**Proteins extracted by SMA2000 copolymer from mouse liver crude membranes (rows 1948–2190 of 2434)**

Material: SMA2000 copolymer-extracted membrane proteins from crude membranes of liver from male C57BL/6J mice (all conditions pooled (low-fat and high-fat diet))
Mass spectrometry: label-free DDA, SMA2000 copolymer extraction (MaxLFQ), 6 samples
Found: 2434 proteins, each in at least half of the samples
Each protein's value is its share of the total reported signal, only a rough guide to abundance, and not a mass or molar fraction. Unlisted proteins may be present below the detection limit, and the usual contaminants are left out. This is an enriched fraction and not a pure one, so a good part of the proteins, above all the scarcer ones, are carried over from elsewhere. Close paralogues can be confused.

| rank | symbol | description | amount (ppm) | seen in | known location |
| --- | --- | --- | --- | --- | --- |
| 1948 | Gsr | Glutathione reductase, mitochondrial | 21 | 6/6 | mitochondrion and cytoplasm |
| 1949 | Cryzl2 | Quinone oxidoreductase-like protein 2 | 21 | 6/6 |  |
| 1950 | Dctn2 | Dynactin subunit 2 | 21 | 6/6 | cytoplasm and cytoskeleton |
| 1951 | Gpat4 | Glycerol-3-phosphate acyltransferase 4 | 21 | 6/6 | endoplasmic reticulum |
| 1952 | Sdr42e1 | Short-chain dehydrogenase/reductase family 42E member 1 | 21 | 6/6 | membrane |
| 1953 | Tex264 | Testis-expressed protein 264 homolog | 21 | 6/6 | endoplasmic reticulum and cytoplasmic vesicle |
| 1954 | Pter | N-acetyltaurine hydrolase | 21 | 6/6 | cytoplasm and cytosol |
| 1955 | Gusb | Beta-glucuronidase | 21 | 6/6 | lysosome and endoplasmic reticulum |
| 1956 | Ces1c | Carboxylesterase 1C | 21 | 6/6 | endoplasmic reticulum |
| 1957 | Cdk5rap3 | CDK5 regulatory subunit-associated protein 3 | 21 | 6/6 | endoplasmic reticulum and cytoplasm |
| 1958 | Cops8 | COP9 signalosome complex subunit 8 | 21 | 6/6 | cytoplasm and nucleus |
| 1959 | Septin9 | Septin-9 | 21 | 6/6 | cytoplasm and cytoskeleton |
| 1960 | Fam98a | Protein FAM98A | 21 | 6/6 |  |
| 1961 | Ube2g2 | Ubiquitin-conjugating enzyme E2 G2 | 20 | 6/6 | endoplasmic reticulum and lipid droplet |
| 1962 | Hexa | Beta-hexosaminidase subunit alpha | 20 | 6/6 | lysosome |
| 1963 | Bche | Cholinesterase | 20 | 6/6 | secreted |
| 1964 | Ctsa | Lysosomal protective protein | 20 | 6/6 | lysosome |
| 1965 | Cul4a | Cullin-4A | 20 | 6/6 |  |
| 1966 | Gpr182 | G-protein coupled receptor 182 | 20 | 6/6 | cell membrane |
| 1967 | H1-3 | Histone H1.3 | 20 | 6/6 | nucleus and chromosome |
| 1968 | Pmpca | Mitochondrial-processing peptidase subunit alpha | 20 | 6/6 | mitochondrion |
| 1969 | Bub3 | Mitotic checkpoint protein BUB3 | 20 | 6/6 | nucleus and chromosome |
| 1970 | Aacs | Acetoacetyl-CoA synthetase | 20 | 6/6 | cytoplasm and cytosol |
| 1971 | Gchfr | GTP cyclohydrolase 1 feedback regulatory protein | 20 | 5/6 | nucleus and cytoplasm |
| 1972 | Abca1 | Phospholipid-transporting ATPase ABCA1 | 20 | 5/6 | cell membrane and endosome |
| 1973 | Itga5 | Integrin alpha-5 | 20 | 6/6 | cell membrane and cell junction |
| 1974 | Acss3 | Acyl-CoA synthetase short-chain family member 3, mitochondrial | 20 | 6/6 | mitochondrion |
| 1975 | Tmem38b | Trimeric intracellular cation channel type B | 20 | 6/6 | endoplasmic reticulum |
| 1976 | Nploc4 | Nuclear protein localization protein 4 homolog | 20 | 6/6 | cytoplasm and cytosol |
| 1977 | Slc27a4 | Long-chain fatty acid transport protein 4 | 20 | 6/6 | endoplasmic reticulum |
| 1978 | Fads6 | Fatty acid desaturase 6 | 20 | 6/6 | membrane |
| 1979 | Aspg | 60 kDa lysophospholipase | 20 | 6/6 |  |
| 1980 | Q9CYS6 | Uncharacterized protein C2orf72 homolog | 20 | 6/6 |  |
| 1981 | Fahd1 | Oxaloacetate tautomerase FAHD1, mitochondrial | 20 | 6/6 | mitochondrion and cytoplasm |
| 1982 | Snrnp200 | U5 small nuclear ribonucleoprotein 200 kDa helicase | 20 | 6/6 | nucleus |
| 1983 | Mgat2 | Alpha-1,6-mannosyl-glycoprotein 2-beta-N-acetylglucosaminyltransferase | 20 | 6/6 | Golgi |
| 1984 | Ighg1 | Ig gamma-1 chain C region secreted form | 20 | 6/6 | secreted |
| 1985 | F10 | Coagulation factor X | 19 | 6/6 | secreted |
| 1986 | Pgls | 6-phosphogluconolactonase | 19 | 6/6 | cytoplasm |
| 1987 | Purb | Transcriptional regulator protein Pur-beta | 19 | 5/6 | nucleus |
| 1988 | Ca5a | Carbonic anhydrase 5A, mitochondrial | 19 | 6/6 | mitochondrion |
| 1989 | Rcc1 | Regulator of chromosome condensation | 19 | 6/6 | nucleus and chromosome |
| 1990 | Pcyt2 | Ethanolamine-phosphate cytidylyltransferase | 19 | 6/6 |  |
| 1991 | Naga | Alpha-N-acetylgalactosaminidase | 19 | 6/6 | lysosome |
| 1992 | Sugct | Succinyl-CoA:glutarate CoA-transferase | 19 | 6/6 | mitochondrion |
| 1993 | Clint1 | Clathrin interactor 1 | 19 | 6/6 | cytoplasm and perinuclear region |
| 1994 | Vti1b | Vesicle transport through interaction with t-SNAREs homolog 1B | 19 | 6/6 | early endosome membrane and late endosome membrane |
| 1995 | Hmgcs1 | Hydroxymethylglutaryl-CoA synthase, cytoplasmic | 19 | 6/6 | cytoplasm |
| 1996 | Rab35 | Ras-related protein Rab-35 | 19 | 5/6 | cell membrane and membrane |
| 1997 | B4galt1 | Beta-1,4-galactosyltransferase 1 | 19 | 5/6 | Golgi and cell membrane |
| 1998 | Calm1 | Calmodulin-1 | 19 | 6/6 | cytoplasm and cytoskeleton |
| 1999 | Rbm47 | RNA-binding protein 47 | 19 | 4/6 | nucleus and cytoplasm |
| 2000 | Gorasp2 | Golgi reassembly-stacking protein 2 | 19 | 5/6 | Golgi and endoplasmic reticulum |
| 2001 | Psme4 | Proteasome activator complex subunit 4 | 19 | 6/6 | cytoplasm and cytosol |
| 2002 | Rbm39 | RNA-binding protein 39 | 19 | 6/6 | nucleus |
| 2003 | Ythdf2 | YTH domain-containing family protein 2 | 19 | 6/6 | cytoplasm and cytosol |
| 2004 | Ppid | Peptidyl-prolyl cis-trans isomerase D | 19 | 6/6 | cytoplasm and nucleus |
| 2005 | Rdh14 | Retinol dehydrogenase 14 | 19 | 6/6 |  |
| 2006 | Lta4h | Leukotriene A-4 hydrolase | 19 | 6/6 | cytoplasm |
| 2007 | Ifi35 | Interferon-induced 35 kDa protein homolog | 19 | 6/6 | cytoplasm and nucleus |
| 2008 | Cd151 | CD151 antigen | 19 | 6/6 | cell membrane |
| 2009 | Map4 | Microtubule-associated protein 4 | 19 | 6/6 | cytoplasm and cytoskeleton |
| 2010 | Yif1a | Protein YIF1A | 18 | 5/6 | endoplasmic reticulum and Golgi |
| 2011 | Stx5 | Syntaxin-5 | 18 | 5/6 | endoplasmic reticulum and Golgi |
| 2012 | Cobll1 | Cordon-bleu protein-like 1 | 18 | 6/6 |  |
| 2013 | Snrpb2 | U2 small nuclear ribonucleoprotein B'' | 18 | 5/6 | nucleus |
| 2014 | Snx12 | Sorting nexin-12 | 18 | 6/6 | membrane |
| 2015 | Pnpla8 | Calcium-independent phospholipase A2-gamma | 18 | 6/6 | endoplasmic reticulum and mitochondrion |
| 2016 | Tomm22 | Mitochondrial import receptor subunit TOM22 homolog | 18 | 5/6 | mitochondrion |
| 2017 | Eif1a | Eukaryotic translation initiation factor 1A | 18 | 6/6 | cytoplasm |
| 2018 | Alg9 | Alpha-1,2-mannosyltransferase ALG9 | 18 | 6/6 | endoplasmic reticulum |
| 2019 | Numb | Protein numb homolog | 18 | 6/6 | cell membrane and endosome membrane |
| 2020 | Mat2a | S-adenosylmethionine synthase isoform type-2 | 18 | 6/6 |  |
| 2021 | Glrx3 | Glutaredoxin-3 | 18 | 6/6 | cytoplasm and cytosol |
| 2022 | Gpld1 | Phosphatidylinositol-glycan-specific phospholipase D | 18 | 6/6 | secreted |
| 2023 | Gars1 | Glycine--tRNA ligase | 18 | 6/6 | cytoplasm and mitochondrion |
| 2024 | Khsrp | Far upstream element-binding protein 2 | 18 | 6/6 | nucleus and cytoplasm |
| 2025 | Stat1 | Signal transducer and activator of transcription 1 | 18 | 6/6 | cytoplasm and nucleus |
| 2026 | Myh8 | Myosin-8 | 18 | 6/6 | cytoplasm and myofibril |
| 2027 | Acsl4 | Long-chain-fatty-acid--CoA ligase 4 | 18 | 5/6 | mitochondrion and peroxisome |
| 2028 | Stx8 | Syntaxin-8 | 18 | 6/6 | membrane |
| 2029 | Mrpl54 | Large ribosomal subunit protein mL54 | 18 | 6/6 | mitochondrion |
| 2030 | Nedd4 | E3 ubiquitin-protein ligase NEDD4 | 18 | 6/6 | cytoplasm and nucleus |
| 2031 | Nfs1 | Cysteine desulfurase | 17 | 6/6 | mitochondrion |
| 2032 | Gss | Glutathione synthetase | 17 | 6/6 |  |
| 2033 | Kdsr | 3-ketodihydrosphingosine reductase | 17 | 6/6 | endoplasmic reticulum |
| 2034 | Tjp1 | Tight junction protein 1 | 17 | 6/6 | cell membrane and cell junction |
| 2035 | Ssbp1 | Single-stranded DNA-binding protein, mitochondrial | 17 | 5/6 | mitochondrion |
| 2036 | Cideb | Lipid transferase CIDEB | 17 | 6/6 | lipid droplet and endoplasmic reticulum |
| 2037 | Csde1 | Cold shock domain-containing protein E1 | 17 | 6/6 | cytoplasm and stress granule |
| 2038 | Stau1 | Double-stranded RNA-binding protein Staufen homolog 1 | 17 | 6/6 | cytoplasm and rough endoplasmic reticulum |
| 2039 | Impdh2 | Inosine-5'-monophosphate dehydrogenase 2 | 17 | 6/6 | cytoplasm and nucleus |
| 2040 | Ptprd | Receptor-type tyrosine-protein phosphatase delta | 17 | 3/6 | membrane |
| 2041 | Itm2b | Integral membrane protein 2B | 17 | 6/6 | Golgi and cell membrane |
| 2042 | Gcn1 | Stalled ribosome sensor GCN1 | 17 | 6/6 | cytoplasm |
| 2043 | Uchl5 | Ubiquitin carboxyl-terminal hydrolase isozyme L5 | 17 | 6/6 | cytoplasm and nucleus |
| 2044 | Cnbp | CCHC-type zinc finger nucleic acid binding protein | 17 | 6/6 | nucleus and cytoplasm |
| 2045 | Snx1 | Sorting nexin-1 | 17 | 6/6 | endosome membrane and Golgi |
| 2046 | Parp1 | Poly [ADP-ribose] polymerase 1 | 17 | 6/6 | chromosome and nucleus |
| 2047 | Aspscr1 | Tether containing UBX domain for GLUT4 | 17 | 6/6 | endomembrane system and endoplasmic reticulum |
| 2048 | Nop16 | Nucleolar protein 16 | 17 | 6/6 | nucleus and nucleolus |
| 2049 | Hpgd | 15-hydroxyprostaglandin dehydrogenase [NAD(+)] | 17 | 5/6 | cytoplasm |
| 2050 | Ormdl3 | ORM1-like protein 3 | 17 | 6/6 | endoplasmic reticulum |
| 2051 | Snx4 | Sorting nexin-4 | 16 | 6/6 | early endosome and early endosome membrane |
| 2052 | Phkb | Phosphorylase b kinase regulatory subunit beta | 16 | 6/6 | cell membrane |
| 2053 | Rras | Ras-related protein R-Ras | 16 | 6/6 | cell membrane |
| 2054 | Mmaa | Methylmalonic aciduria type A homolog, mitochondrial | 16 | 6/6 | mitochondrion and cytoplasm |
| 2055 | Prkaca | cAMP-dependent protein kinase catalytic subunit alpha | 16 | 6/6 | cytoplasm and cell membrane |
| 2056 | H2-Aa | H-2 class II histocompatibility antigen, A-B alpha chain | 16 | 5/6 | membrane |
| 2057 | Bag3 | BAG family molecular chaperone regulator 3 | 16 | 6/6 | nucleus and cytoplasm |
| 2058 | Osbpl11 | Oxysterol-binding protein-related protein 11 | 16 | 6/6 | late endosome membrane and Golgi |
| 2059 | Mia3 | Transport and Golgi organization protein 1 homolog | 16 | 6/6 | endoplasmic reticulum |
| 2060 | Glrx | Glutaredoxin-1 | 16 | 6/6 | cytoplasm |
| 2061 | Lamtor5 | Ragulator complex protein LAMTOR5 | 16 | 6/6 | lysosome and cytoplasm |
| 2062 | Rnh1 | Ribonuclease inhibitor | 16 | 6/6 | cytoplasm and nucleus |
| 2063 | Plbd1 | Phospholipase B-like 1 | 16 | 6/6 | lysosome |
| 2064 | Spg7 | Mitochondrial inner membrane m-AAA protease component paraplegin | 16 | 6/6 | mitochondrion |
| 2065 | Top2b | DNA topoisomerase 2-beta | 16 | 6/6 | nucleus and nucleolus |
| 2066 | Timmdc1 | Complex I assembly factor TIMMDC1, mitochondrial | 16 | 6/6 | mitochondrion |
| 2067 | Mgat1 | Alpha-1,3-mannosyl-glycoprotein 2-beta-N-acetylglucosaminyltransferase | 16 | 5/6 | Golgi and cytoplasm |
| 2068 | Hax1 | HCLS1-associated protein X-1 | 16 | 6/6 | mitochondrion and endoplasmic reticulum |
| 2069 | Ppp5c | Serine/threonine-protein phosphatase 5 | 16 | 6/6 | nucleus and cytoplasm |
| 2070 | Usp10 | Ubiquitin carboxyl-terminal hydrolase 10 | 16 | 6/6 | cytoplasm and nucleus |
| 2071 | Snrpc | U1 small nuclear ribonucleoprotein C | 16 | 6/6 | nucleus |
| 2072 | Hdhd2 | Haloacid dehalogenase-like hydrolase domain-containing protein 2 | 16 | 6/6 |  |
| 2073 | Acp2 | Lysosomal acid phosphatase | 16 | 6/6 | lysosome |
| 2074 | Atp2b1 | Plasma membrane calcium-transporting ATPase 1 | 16 | 6/6 | cell membrane and basolateral cell membrane |
| 2075 | Dmd | Dystrophin | 16 | 5/6 | cell membrane and sarcolemma |
| 2076 | Dnajb4 | DnaJ homolog subfamily B member 4 | 16 | 3/6 | cytoplasm and cell membrane |
| 2077 | Yipf3 | Protein YIPF3 | 16 | 6/6 | cell membrane and Golgi |
| 2078 | Ap3m1 | AP-3 complex subunit mu-1 | 16 | 6/6 | Golgi and cytoplasmic vesicle membrane |
| 2079 | Vamp3 | Vesicle-associated membrane protein 3 | 16 | 6/6 | early endosome membrane and recycling endosome membrane |
| 2080 | Cops5 | COP9 signalosome complex subunit 5 | 15 | 6/6 | cytoplasm and cytosol |
| 2081 | Cutc | Copper homeostasis protein cutC homolog | 15 | 6/6 | cytoplasm and nucleus |
| 2082 | Nt5c3a | Cytosolic 5'-nucleotidase 3A | 15 | 6/6 | cytoplasm |
| 2083 | Uqcc1 | Ubiquinol-cytochrome c reductase complex assembly factor 1 | 15 | 5/6 | mitochondrion and cytoplasmic vesicle |
| 2084 | Nags | N-acetylglutamate synthase, mitochondrial | 15 | 6/6 | mitochondrion |
| 2085 | Urod | Uroporphyrinogen decarboxylase | 15 | 6/6 | cytoplasm and cytosol |
| 2086 | Dpep1 | Dipeptidase 1 | 15 | 6/6 | apical cell membrane and cell projection |
| 2087 | Arhgap1 | Rho GTPase-activating protein 1 | 15 | 6/6 | cytoplasm |
| 2088 | Lgals1 | Galectin-1 | 15 | 6/6 | secreted and extracellular space |
| 2089 | Cdc37 | Hsp90 co-chaperone Cdc37 | 15 | 5/6 | cytoplasm |
| 2090 | Tm9sf1 | Transmembrane 9 superfamily member 1 | 15 | 6/6 | lysosome and cytoplasmic vesicle |
| 2091 | Amy1 | Alpha-amylase 1 | 15 | 6/6 | secreted |
| 2092 | Acbd3 | Golgi resident protein GCP60 | 15 | 6/6 | Golgi and mitochondrion |
| 2093 | Trim25 | E3 ubiquitin/ISG15 ligase TRIM25 | 15 | 6/6 | cytoplasm and stress granule |
| 2094 | Mrpl30 | Large ribosomal subunit protein uL30m | 15 | 5/6 | mitochondrion |
| 2095 | Nat8f3 | N-acetyltransferase family 8 member 3 | 15 | 5/6 | nucleus and cytoplasm |
| 2096 | Mia2 | Melanoma inhibitory activity protein 2 | 15 | 6/6 | endoplasmic reticulum |
| 2097 | Glg1 | Golgi apparatus protein 1 | 15 | 6/6 | cell membrane and Golgi |
| 2098 | Bco2 | Carotenoid-cleaving dioxygenase, mitochondrial | 15 | 6/6 | mitochondrion |
| 2099 | Atp6v1h | V-type proton ATPase subunit H | 14 | 5/6 | cytoplasmic vesicle and clathrin-coated vesicle membrane |
| 2100 | Nt5e | 5'-nucleotidase | 14 | 6/6 | cell membrane |
| 2101 | Hexb | Beta-hexosaminidase subunit beta | 14 | 6/6 | lysosome and cytoplasmic vesicle |
| 2102 | Etnppl | Ethanolamine-phosphate phospho-lyase | 14 | 6/6 | mitochondrion |
| 2103 | Tmem43 | Transmembrane protein 43 | 14 | 5/6 | endoplasmic reticulum and nucleus |
| 2104 | Nectin2 | Nectin-2 | 14 | 5/6 | cell membrane |
| 2105 | C5 | Complement C5 | 14 | 6/6 | secreted and target cell membrane |
| 2106 | Bcap29 | B-cell receptor-associated protein 29 | 14 | 5/6 | endoplasmic reticulum |
| 2107 | Nmt2 | Glycylpeptide N-tetradecanoyltransferase 2 | 14 | 6/6 | cytoplasm and membrane |
| 2108 | Rhog | Rho-related GTP-binding protein RhoG | 14 | 6/6 | cell membrane |
| 2109 | Sorbs1 | Sorbin and SH3 domain-containing protein 1 | 14 | 4/6 | cell junction and adherens junction |
| 2110 | Elovl1 | Very long chain fatty acid elongase 1 | 14 | 3/6 | endoplasmic reticulum |
| 2111 | Nucks1 | Nuclear ubiquitous casein and cyclin-dependent kinase substrate 1 | 14 | 5/6 | nucleus and chromosome |
| 2112 | Acacb | Acetyl-CoA carboxylase 2 | 14 | 6/6 | mitochondrion |
| 2113 | Itih1 | Inter-alpha-trypsin inhibitor heavy chain H1 | 14 | 6/6 | secreted |
| 2114 | Stat5b | Signal transducer and activator of transcription 5B | 13 | 6/6 | cytoplasm and nucleus |
| 2115 | Lamtor1 | Ragulator complex protein LAMTOR1 | 13 | 6/6 | lysosome and late endosome membrane |
| 2116 | Ap1m1 | AP-1 complex subunit mu-1 | 13 | 6/6 | Golgi and cytoplasmic vesicle |
| 2117 | Tubb4a | Tubulin beta-4A chain | 13 | 3/6 | cytoplasm and cytoskeleton |
| 2118 | Gch1 | GTP cyclohydrolase 1 | 13 | 6/6 | cytoplasm and nucleus |
| 2119 | Mrpl35 | Large ribosomal subunit protein bL35m | 13 | 6/6 | mitochondrion |
| 2120 | Deptor | DEP domain-containing mTOR-interacting protein | 13 | 6/6 | lysosome |
| 2121 | Pltp | Phospholipid transfer protein | 13 | 3/6 | secreted and nucleus |
| 2122 | Vps4a | Vacuolar protein sorting-associated protein 4A | 13 | 5/6 | late endosome membrane and midbody |
| 2123 | Abcg8 | ATP-binding cassette sub-family G member 8 | 13 | 6/6 | cell membrane and apical cell membrane |
| 2124 | Rangap1 | Ran GTPase-activating protein 1 | 13 | 5/6 | cytoplasm and nucleus |
| 2125 | Bag6 | Large proline-rich protein BAG6 | 13 | 6/6 | cytoplasm and cytosol |
| 2126 | Gfm1 | Elongation factor G, mitochondrial | 13 | 5/6 | mitochondrion |
| 2127 | Gsdmd | Gasdermin-D | 13 | 6/6 | cytoplasm and cytosol |
| 2128 | Pdcd5 | Programmed cell death protein 5 | 13 | 6/6 |  |
| 2129 | Ap3d1 | AP-3 complex subunit delta-1 | 13 | 6/6 | cytoplasm and Golgi |
| 2130 | Tmem106b | Transmembrane protein 106B | 13 | 6/6 | late endosome membrane and lysosome |
| 2131 | Nop58 | Nucleolar protein 58 | 13 | 6/6 | nucleus and nucleolus |
| 2132 | Nhp2 | H/ACA ribonucleoprotein complex subunit 2 | 13 | 6/6 | nucleus and nucleolus |
| 2133 | Phkg2 | Phosphorylase b kinase gamma catalytic chain, liver/testis isoform | 13 | 6/6 |  |
| 2134 | Adh4 | All-trans-retinol dehydrogenase [NAD(+)] ADH4 | 13 | 6/6 | cytoplasm |
| 2135 | Higd2a | HIG1 domain family member 2A | 13 | 5/6 | mitochondrion |
| 2136 | Scly | Selenocysteine lyase | 13 | 5/6 | cytoplasm and cytosol |
| 2137 | Stat3 | Signal transducer and activator of transcription 3 | 13 | 6/6 | cytoplasm and nucleus |
| 2138 | Yars1 | Tyrosine--tRNA ligase, cytoplasmic | 13 | 6/6 | cytoplasm and nucleus |
| 2139 | Hnrnpa0 | Heterogeneous nuclear ribonucleoprotein A0 | 13 | 6/6 | nucleus |
| 2140 | Vac14 | Protein VAC14 homolog | 13 | 6/6 | endosome membrane and microsome membrane |
| 2141 | Trim28 | Transcription intermediary factor 1-beta | 13 | 6/6 | nucleus |
| 2142 | Selenoo | Protein adenylyltransferase SelO, mitochondrial | 13 | 6/6 | mitochondrion |
| 2143 | Elob | Elongin-B | 13 | 6/6 | nucleus |
| 2144 | Tmem167a | Protein kish-A | 12 | 6/6 | Golgi |
| 2145 | Mrpl32 | Large ribosomal subunit protein bL32m | 12 | 6/6 | mitochondrion |
| 2146 | Pf4 | Platelet factor 4 | 12 | 4/6 | secreted |
| 2147 | Rab17 | Ras-related protein Rab-17 | 12 | 5/6 | recycling endosome membrane and melanosome |
| 2148 | Slc25a32 | Solute carrier family 25 member 32 | 12 | 6/6 | mitochondrion |
| 2149 | Flii | Protein flightless-1 homolog | 12 | 6/6 | nucleus and cytoplasm |
| 2150 | Atg3 | Ubiquitin-like-conjugating enzyme ATG3 | 12 | 6/6 | cytoplasm |
| 2151 | Ddc | Aromatic-L-amino-acid decarboxylase | 12 | 5/6 |  |
| 2152 | Cyp4f3 | Cytochrome P450 4F3 | 12 | 6/6 | endoplasmic reticulum and microsome membrane |
| 2153 | Ipo7 | Importin-7 | 12 | 6/6 | cytoplasm and nucleus |
| 2154 | Proc | Vitamin K-dependent protein C | 12 | 6/6 | secreted and Golgi |
| 2155 | Pdlim5 | PDZ and LIM domain protein 5 | 12 | 5/6 | postsynaptic density and presynapse |
| 2156 | Col18a1 | Collagen alpha-1(XVIII) chain | 12 | 5/6 | secreted and extracellular space |
| 2157 | Sirt2 | NAD-dependent protein deacetylase sirtuin-2 | 12 | 5/6 | nucleus and cytoplasm |
| 2158 | Ist1 | IST1 homolog | 12 | 6/6 | cytoplasmic vesicle and cytoplasm |
| 2159 | Atic | Bifunctional purine biosynthesis protein ATIC | 12 | 6/6 | cytoplasm and cytosol |
| 2160 | Mecp2 | Methyl-CpG-binding protein 2 | 12 | 4/6 | nucleus |
| 2161 | Sptb | Spectrin beta chain, erythrocytic | 12 | 6/6 | cytoplasm and cytoskeleton |
| 2162 | Glod4 | Glyoxalase domain-containing protein 4 | 12 | 6/6 | mitochondrion |
| 2163 | As3mt | Arsenite methyltransferase | 12 | 6/6 | cytoplasm and cytosol |
| 2164 | Dhx29 | ATP-dependent RNA helicase DHX29 | 12 | 6/6 | cytoplasm |
| 2165 | Ap1s1 | AP-1 complex subunit sigma-1A | 12 | 5/6 | Golgi and cytoplasmic vesicle membrane |
| 2166 | Ddx21 | Nucleolar RNA helicase 2 | 12 | 4/6 | nucleus and nucleolus |
| 2167 | Commd2 | COMM domain-containing protein 2 | 12 | 6/6 | cytoplasm |
| 2168 | Rbm25 | RNA-binding protein 25 | 12 | 4/6 | nucleus and cytoplasm |
| 2169 | Ccdc22 | Coiled-coil domain-containing protein 22 | 11 | 6/6 | endosome and cytoplasm |
| 2170 | Adsl | Adenylosuccinate lyase | 11 | 6/6 |  |
| 2171 | Prkab1 | 5'-AMP-activated protein kinase subunit beta-1 | 11 | 3/6 |  |
| 2172 | Mtfr1l | Mitochondrial fission regulator 1-like | 11 | 6/6 | mitochondrion |
| 2173 | Bpnt2 | Golgi-resident adenosine 3',5'-bisphosphate 3'-phosphatase | 11 | 5/6 | Golgi |
| 2174 | Csnk2a2 | Casein kinase II subunit alpha' | 11 | 3/6 | nucleus and cytoplasm |
| 2175 | Acsl3 | Fatty acid CoA ligase Acsl3 | 11 | 6/6 | mitochondrion and peroxisome |
| 2176 | Ppp2r2a | Serine/threonine-protein phosphatase 2A 55 kDa regulatory subunit B alpha isoform | 11 | 6/6 |  |
| 2177 | Nop10 | H/ACA ribonucleoprotein complex subunit 3 | 11 | 6/6 | nucleus and nucleolus |
| 2178 | Pi4k2a | Phosphatidylinositol 4-kinase type 2-alpha | 11 | 6/6 | Golgi and membrane raft |
| 2179 | Glmp | Glycosylated lysosomal membrane protein | 11 | 6/6 | lysosome |
| 2180 | Daglb | Diacylglycerol lipase-beta | 11 | 6/6 | cell membrane |
| 2181 | Pnkd | Probable thioesterase PNKD | 11 | 4/6 | cell membrane and mitochondrion |
| 2182 | Slc25a51 | Mitochondrial nicotinamide adenine dinucleotide transporter SLC25A51 | 11 | 3/6 | mitochondrion |
| 2183 | Jup | Junction plakoglobin | 11 | 6/6 | cell junction and adherens junction |
| 2184 | Gstm3 | Glutathione S-transferase Mu 3 | 11 | 5/6 | cytoplasm |
| 2185 | Parva | Alpha-parvin | 11 | 6/6 | cell junction and focal adhesion |
| 2186 | Cgn | Cingulin | 10 | 6/6 | cell junction and tight junction |
| 2187 | Tmem160 | Transmembrane protein 160 | 10 | 4/6 | mitochondrion |
| 2188 | Nherf2 | Na(+)/H(+) exchange regulatory cofactor NHE-RF2 | 10 | 5/6 | endomembrane system and nucleus |
| 2189 | Umps | Uridine 5'-monophosphate synthase | 10 | 6/6 |  |
| 2190 | Dhrsx | Polyprenol dehydrogenase | 10 | 5/6 | lipid droplet and secreted |